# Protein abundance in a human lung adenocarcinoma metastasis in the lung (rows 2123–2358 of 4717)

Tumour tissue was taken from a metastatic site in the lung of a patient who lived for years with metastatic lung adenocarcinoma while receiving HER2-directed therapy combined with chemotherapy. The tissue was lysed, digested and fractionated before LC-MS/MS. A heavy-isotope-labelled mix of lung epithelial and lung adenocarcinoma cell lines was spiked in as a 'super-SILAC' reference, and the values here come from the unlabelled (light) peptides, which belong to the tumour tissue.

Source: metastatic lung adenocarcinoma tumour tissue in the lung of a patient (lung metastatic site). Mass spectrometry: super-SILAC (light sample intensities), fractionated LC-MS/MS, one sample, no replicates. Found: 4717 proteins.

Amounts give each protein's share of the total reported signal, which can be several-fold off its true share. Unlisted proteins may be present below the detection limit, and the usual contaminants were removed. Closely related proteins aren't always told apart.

| Gene name | Description | Abundance (ppm) |
| --- | --- | --- |
| SELENOF | Selenoprotein F | 22 |
| HDDC2 | 5'-deoxynucleotidase HDDC2 | 22 |
| AAMDC | Mth938 domain-containing protein | 22 |
| MYADM | Myeloid-associated differentiation marker | 22 |
| XP_005256624 |  | 22 |
| NUP153 | Nuclear pore complex protein Nup153 | 22 |
| MAN2A1 | Alpha-mannosidase 2 | 22 |
| STRN | Striatin | 21 |
| LAMTOR2 | Ragulator complex protein LAMTOR2 | 21 |
| SNTB2 | Beta-2-syntrophin | 21 |
| CAV1 | Caveolin-1 | 21 |
| BRK1 | Protein BRICK1 | 21 |
| CKB | Creatine kinase B-type | 21 |
| WDFY1 | WD repeat and FYVE domain-containing protein 1 | 21 |
| SUN2 | SUN domain-containing protein 2 | 21 |
| PPM1F | Protein phosphatase 1F | 21 |
| PPP1R7 | Protein phosphatase 1 regulatory subunit 7 | 21 |
| FIS1 | Mitochondrial fission 1 protein | 21 |
| HTATSF1 | 17S U2 SnRNP complex component HTATSF1 | 21 |
| NHP2 | H/ACA ribonucleoprotein complex subunit 2 | 21 |
| LZTFL1 | Leucine zipper transcription factor-like protein 1 | 21 |
| L2HGDH | L-2-hydroxyglutarate dehydrogenase, mitochondrial | 21 |
| TIMM8A | Mitochondrial import inner membrane translocase subunit Tim8 A | 21 |
| PDCD10 | Programmed cell death protein 10 | 21 |
| MMUT | Methylmalonyl-CoA mutase, mitochondrial | 21 |
| CIRBP | Cold-inducible RNA-binding protein | 21 |
| CC2D1A | Coiled-coil and C2 domain-containing protein 1A | 21 |
| MAGED2 | Melanoma-associated antigen D2 | 21 |
| XP_005264331 |  | 21 |
| PEX19 | Peroxisomal biogenesis factor 19 | 21 |
| HNMT | Histamine N-methyltransferase | 21 |
| ZNF185 | Zinc finger protein 185 | 21 |
| EGLN1 | Egl nine homolog 1 | 21 |
| DHTKD1 | 2-oxoadipate dehydrogenase complex component E1 | 21 |
| SPTLC1 | Serine palmitoyltransferase 1 | 21 |
| DDI2 | Protein DDI1 homolog 2 | 21 |
| DNAJC10 | DnaJ homolog subfamily C member 10 | 21 |
| GNAQ | Guanine nucleotide-binding protein G(q) subunit alpha | 21 |
| NARS2 | Asparaginyl-tRNA synthetase | 21 |
| PDS5B | Sister chromatid cohesion protein PDS5 homolog B | 21 |
| GBF1 | Golgi-specific brefeldin A-resistance guanine nucleotide exchange factor 1 | 21 |
| HINT3 | Adenosine 5'-monophosphoramidase HINT3 | 21 |
| SPARC | SPARC | 21 |
| SRC | Proto-oncogene tyrosine-protein kinase Src | 21 |
| MYO1E | Unconventional myosin-Ie | 21 |
| PYCR2 | Pyrroline-5-carboxylate reductase 2 | 21 |
| MYO18A | Unconventional myosin-XVIIIa | 21 |
| MRPS23 | Small ribosomal subunit protein mS23 | 21 |
| PLD3 | 5'-3' exonuclease PLD3 | 21 |
| STIM1 | Stromal interaction molecule 1 | 21 |
| RAC2 | Ras-related C3 botulinum toxin substrate 2 | 21 |
| RPS29 | Small ribosomal subunit protein uS14 | 21 |
| HSPA2 | Heat shock-related 70 kDa protein 2 | 21 |
| DFFA | DNA fragmentation factor subunit alpha | 20 |
| PCBD1 | Pterin-4-alpha-carbinolamine dehydratase | 20 |
| TBRG4 | FAST kinase domain-containing protein 4 | 20 |
| CSNK1A1 | Casein kinase I isoform alpha | 20 |
| CLPTM1 | Putative lipid scramblase CLPTM1 | 20 |
| MAP1S | Microtubule-associated protein 1S | 20 |
| CASP1 | Caspase-1 | 20 |
| GMFG | Glia maturation factor gamma | 20 |
| PSPH | Phosphoserine phosphatase | 20 |
| PAWR | PRKC apoptosis WT1 regulator protein | 20 |
| SLC44A1 | Choline transporter-like protein 1 | 20 |
| PLAA | Phospholipase A-2-activating protein | 20 |
| ACAD8 | Isobutyryl-CoA dehydrogenase, mitochondrial | 20 |
| ABRACL | Costars family protein ABRACL | 20 |
| PCYT2 | Ethanolamine-phosphate cytidylyltransferase | 20 |
| CDK4 | Cyclin-dependent kinase 4 | 20 |
| HDAC2 | Histone deacetylase 2 | 20 |
| MANBA | Beta-mannosidase | 20 |
| DIS3 | Exosome complex exonuclease RRP44 | 20 |
| ANG | Angiogenin | 20 |
| FKBP8 | Peptidyl-prolyl cis-trans isomerase FKBP8 | 20 |
| DCTN3 | Dynactin subunit 3 | 20 |
| TBL3 | Transducin beta-like protein 3 | 20 |
| MUC1 | Mucin-1 | 20 |
| ISG15 | Ubiquitin-like protein ISG15 | 20 |
| AOC3 | Amine oxidase [copper-containing] 3 | 20 |
| PSMD14 | 26S proteasome non-ATPase regulatory subunit 14 | 20 |
| EMC3 | ER membrane protein complex subunit 3 | 20 |
| WDR43 | WD repeat-containing protein 43 | 20 |
| RIDA | 2-iminobutanoate/2-iminopropanoate deaminase | 20 |
| MPDU1 | Mannose-P-dolichol utilization defect 1 protein | 20 |
| PSMD10 | 26S proteasome non-ATPase regulatory subunit 10 | 20 |
| PPP1CC | Serine/threonine-protein phosphatase PP1-gamma catalytic subunit | 20 |
| HSD17B11 | Estradiol 17-beta-dehydrogenase 11 | 20 |
| GSK3B | Glycogen synthase kinase-3 beta | 20 |
| FXR2 | RNA-binding protein FXR2 | 20 |
| BUD31 | Protein BUD31 homolog | 20 |
| MARK2 | Serine/threonine-protein kinase MARK2 | 20 |
| TRIM24 | Transcription intermediary factor 1-alpha | 20 |
| TRIM47 | E3 ubiquitin-protein ligase TRIM47 | 20 |
| DBT | Lipoamide acyltransferase component of branched-chain alpha-keto acid dehydrogenase complex, mitochondrial | 20 |
| SHC1 | SHC-transforming protein 1 | 19 |
| DGLUCY | D-glutamate cyclase, mitochondrial | 19 |
| EBNA1BP2 | Probable rRNA-processing protein EBP2 | 19 |
| DAP3 | Small ribosomal subunit protein mS29 | 19 |
| EPHB4 | Ephrin type-B receptor 4 | 19 |
| PTBP3 | Polypyrimidine tract-binding protein 3 | 19 |
| UBE2V2 | Ubiquitin-conjugating enzyme E2 variant 2 | 19 |
| FIP1L1 | Pre-mRNA 3'-end-processing factor FIP1 | 19 |
| NOL3 | Nucleolar protein 3 | 19 |
| COL4A1 | Collagen alpha-1(IV) chain | 19 |
| TBCD | Tubulin-specific chaperone D | 19 |
| QNG1 | Queuosine 5'-phosphate N-glycosylase/hydrolase | 19 |
| FAM114A1 | Protein NOXP20 | 19 |
| RPAP3 | RNA polymerase II-associated protein 3 | 19 |
| CASK | Peripheral plasma membrane protein CASK | 19 |
| KIF3A | Kinesin-like protein KIF3A | 19 |
| LAMA3 | Laminin subunit alpha-3 | 19 |
| ADPRS | ADP-ribosylhydrolase ARH3 | 19 |
| KIAA1217 | Sickle tail protein homolog | 19 |
| UBXN4 | UBX domain-containing protein 4 | 19 |
| NUP107 | Nuclear pore complex protein Nup107 | 19 |
| HIP1 | Huntingtin-interacting protein 1 | 19 |
| SNX9 | Sorting nexin-9 | 19 |
| GTPBP1 | GTP-binding protein 1 | 19 |
| STARD3 | StAR-related lipid transfer protein 3 | 19 |
| AGO2 | Protein argonaute-2 | 19 |
| RIGI | Antiviral innate immune response receptor RIG-I | 19 |
| TMEM106B | Transmembrane protein 106B | 19 |
| SKIC3 | Superkiller complex protein 3 | 19 |
| DNMT1 | DNA (cytosine-5)-methyltransferase 1 | 19 |
| RELA | Transcription factor p65 | 19 |
| SLC4A1 | Band 3 anion transport protein | 19 |
| CCNB1 | G2/mitotic-specific cyclin-B1 | 19 |
| ATG7 | Ubiquitin-like modifier-activating enzyme ATG7 | 19 |
| ZNF326 | DBIRD complex subunit ZNF326 | 19 |
| C1QC | Complement C1q subcomponent subunit C | 19 |
| ACOT13 | Acyl-coenzyme A thioesterase 13 | 19 |
| NBAS | NBAS subunit of NRZ tethering complex | 19 |
| TIMM13 | Mitochondrial import inner membrane translocase subunit Tim13 | 19 |
| FADS2 | Acyl-CoA 6-desaturase | 19 |
| FLAD1 | FAD synthase | 19 |
| HAGH | Hydroxyacylglutathione hydrolase, mitochondrial | 19 |
| EIF2B2 | Translation initiation factor eIF2B subunit beta | 19 |
| ATXN7L3B | Ataxin-7-like protein 3B | 18 |
| RTF1 | RNA polymerase-associated protein RTF1 homolog | 18 |
| HNRNPLL | Heterogeneous nuclear ribonucleoprotein L-like | 18 |
| XP_006718597 |  | 18 |
| GNA13 | Guanine nucleotide-binding protein subunit alpha-13 | 18 |
| FLYWCH2 | FLYWCH family member 2 | 18 |
| NDUFB11 | NADH dehydrogenase [ubiquinone] 1 beta subcomplex subunit 11, mitochondrial | 18 |
| AP1G2 | AP-1 complex subunit gamma-like 2 | 18 |
| FBN1 | Fibrillin-1 | 18 |
| PPP4R1 | Serine/threonine-protein phosphatase 4 regulatory subunit 1 | 18 |
| SPART | Spartin | 18 |
| GIGYF2 | GRB10-interacting GYF protein 2 | 18 |
| BOP1 | Ribosome biogenesis protein BOP1 | 18 |
| MTX2 | Metaxin-2 | 18 |
| TMEM263 | Transmembrane protein 263 | 18 |
| PPP6R3 | Serine/threonine-protein phosphatase 6 regulatory subunit 3 | 18 |
| TRIM3 | Tripartite motif-containing protein 3 | 18 |
| IFI35 | Interferon-induced 35 kDa protein | 18 |
| OGT | UDP-N-acetylglucosamine--peptide N-acetylglucosaminyltransferase 110 kDa subunit | 18 |
| COPS3 | COP9 signalosome complex subunit 3 | 18 |
| AKAP12 | A-kinase anchor protein 12 | 18 |
| ILVBL | 2-hydroxyacyl-CoA lyase 2 | 18 |
| TRIM21 | E3 ubiquitin-protein ligase TRIM21 | 18 |
| TSC22D4 | TSC22 domain family protein 4 | 18 |
| ZC3HAV1L | Zinc finger CCCH-type antiviral protein 1-like | 18 |
| MRI1 | Methylthioribose-1-phosphate isomerase | 18 |
| MAPK13 | Mitogen-activated protein kinase 13 | 18 |
| GGH | Gamma-glutamyl hydrolase | 18 |
| ASL | Argininosuccinate lyase | 18 |
| SH3PXD2B | SH3 and PX domain-containing protein 2B | 18 |
| CD2BP2 | CD2 antigen cytoplasmic tail-binding protein 2 | 18 |
| TIMP1 | Metalloproteinase inhibitor 1 | 18 |
| XP_006713321 |  | 18 |
| DBR1 | Lariat debranching enzyme | 18 |
| STK3 | Serine/threonine-protein kinase 3 | 18 |
| KIF23 | Kinesin-like protein KIF23 | 18 |
| QSOX1 | Sulfhydryl oxidase 1 | 18 |
| ASNS | Asparagine synthetase [glutamine-hydrolyzing] | 18 |
| MDK | Midkine | 18 |
| PLRG1 | Pleiotropic regulator 1 | 18 |
| CDCP1 | CUB domain-containing protein 1 | 18 |
| UBQLN4 | Ubiquilin-4 | 18 |
| NUP214 | Nuclear pore complex protein Nup214 | 18 |
| EMC2 | ER membrane protein complex subunit 2 | 18 |
| YARS2 | Tyrosine--tRNA ligase, mitochondrial | 18 |
| KPNA4 | Importin subunit alpha-3 | 18 |
| MPI | Mannose-6-phosphate isomerase | 18 |
| NUP133 | Nuclear pore complex protein Nup133 | 18 |
| ATP6AP1 | V-type proton ATPase subunit S1 | 18 |
| TMCO1 | Calcium load-activated calcium channel | 18 |
| ERGIC3 | Endoplasmic reticulum-Golgi intermediate compartment protein 3 | 17 |
| SNAP29 | Synaptosomal-associated protein 29 | 17 |
| ARSA | Arylsulfatase A | 17 |
| DDRGK1 | DDRGK domain-containing protein 1 | 17 |
| PSME4 | Proteasome activator complex subunit 4 | 17 |
| SEC24A | Protein transport protein Sec24A | 17 |
| PDHX | Pyruvate dehydrogenase protein X component, mitochondrial | 17 |
| NUP62 | Nuclear pore glycoprotein p62 | 17 |
| GOLGA2 | Golgin subfamily A member 2 | 17 |
| LUZP1 | Leucine zipper protein 1 | 17 |
| PAGE5 | P antigen family member 5 | 17 |
| WASF2 | Actin-binding protein WASF2 | 17 |
| SEC14L2 | SEC14-like protein 2 | 17 |
| PMVK | Phosphomevalonate kinase | 17 |
| ATG3 | Ubiquitin-like-conjugating enzyme ATG3 | 17 |
| SPINT2 | Kunitz-type protease inhibitor 2 | 17 |
| PBDC1 | Protein PBDC1 | 17 |
| RAB3GAP1 | Rab3 GTPase-activating protein catalytic subunit | 17 |
| NFU1 | NFU1 iron-sulfur cluster scaffold homolog, mitochondrial | 17 |
| SMYD5 | Protein-lysine N-trimethyltransferase SMYD5 | 17 |
| CAVIN2 | Caveolae-associated protein 2 | 17 |
| COA6 | Cytochrome c oxidase assembly factor 6 homolog | 17 |
| SNX27 | Sorting nexin-27 | 17 |
| IGBP1 | Immunoglobulin-binding protein 1 | 17 |
| ABCF3 | ATP-binding cassette sub-family F member 3 | 17 |
| NOP10 | H/ACA ribonucleoprotein complex subunit 3 | 17 |
| LACTB | Serine beta-lactamase-like protein LACTB, mitochondrial | 17 |
| ACP2 | Lysosomal acid phosphatase | 17 |
| HS1BP3 | HCLS1-binding protein 3 | 17 |
| NFS1 | Cysteine desulfurase | 17 |
| CEBPB | CCAAT/enhancer-binding protein beta | 17 |
| LLPH | Protein LLP homolog | 17 |
| DNPH1 | 5-hydroxymethyl-dUMP N-hydrolase | 17 |
| CLNS1A | Methylosome subunit pICln | 17 |
| TAOK3 | Serine/threonine-protein kinase TAO3 | 17 |
| NDUFA6 | NADH dehydrogenase [ubiquinone] 1 alpha subcomplex subunit 6 | 17 |
| TSPO | Translocator protein | 17 |
| PDLIM3 | PDZ and LIM domain protein 3 | 17 |
| PKN2 | Serine/threonine-protein kinase N2 | 17 |
| TPMT | Thiopurine S-methyltransferase | 17 |
| CUX1 | Homeobox protein cut-like 1 | 17 |
| LAMTOR3 | Ragulator complex protein LAMTOR3 | 16 |
| DHRS4 | Dehydrogenase/reductase SDR family member 4 | 16 |
| SAP30BP | SAP30-binding protein | 16 |
| CPSF1 | Cleavage and polyadenylation specificity factor subunit 1 | 16 |
| STAM2 | Signal transducing adapter molecule 2 | 16 |
| UQCRFS1 | Cytochrome b-c1 complex subunit Rieske, mitochondrial | 16 |
| RAB32 | Ras-related protein Rab-32 | 16 |
| MAPK14 | Mitogen-activated protein kinase 14 | 16 |